# Equus caballus ZFYVE26, Isoform of F7ASH2, Zinc finger FYVE domain-containing protein 26 [A0A3Q2GW87]

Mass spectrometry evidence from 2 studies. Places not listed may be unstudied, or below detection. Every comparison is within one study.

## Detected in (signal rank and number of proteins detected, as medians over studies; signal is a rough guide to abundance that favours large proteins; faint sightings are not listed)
• left ventricle [#440 of 2700 (1 study)]
• common digital extensor tendon [#580 of 3800 (1 study)]
• superficial digital flexor tendon [#680 of 4600 (1 study)]
• deep digital flexor tendon [#1100 of 3900 (1 study)]
• right atrium [#1300 of 3000 (1 study)]
• left atrium [#1800 of 3100 (1 study)]